Bos taurus Myosin light chain 3 (MYL3)

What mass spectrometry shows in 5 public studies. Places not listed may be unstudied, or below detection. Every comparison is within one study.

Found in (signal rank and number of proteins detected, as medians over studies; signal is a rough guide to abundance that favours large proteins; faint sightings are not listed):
• skeletal muscle	#50 of 580 (2 studies, 30 to 69)
• longissimus thoracis muscle	#72 of 600 (1 study)

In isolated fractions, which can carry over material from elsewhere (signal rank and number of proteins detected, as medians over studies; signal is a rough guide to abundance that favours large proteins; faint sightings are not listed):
• ovarian medulla, decellularized extracellular matrix	#100 of 2200 (1 study)
• ovarian cortex, decellularized extracellular matrix	#100 of 1900 (1 study)
• oviduct, decellularized extracellular matrix	#130 of 2500 (1 study)
• endometrium, decellularized extracellular matrix	#200 of 1900 (1 study)
• uterine fluid, extracellular vesicles	#450 of 2100 (1 study)

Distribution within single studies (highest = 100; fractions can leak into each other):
• ovarian medulla decellularized extracellular matrix 100, ovarian cortex decellularized extracellular matrix 69, oviduct decellularized extracellular matrix 65, endometrium decellularized extracellular matrix 30

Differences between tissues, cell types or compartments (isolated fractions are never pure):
• Bos taurus decellularized extracellular matrix | endometrium vs oviduct | 2.1-fold lower (n=10)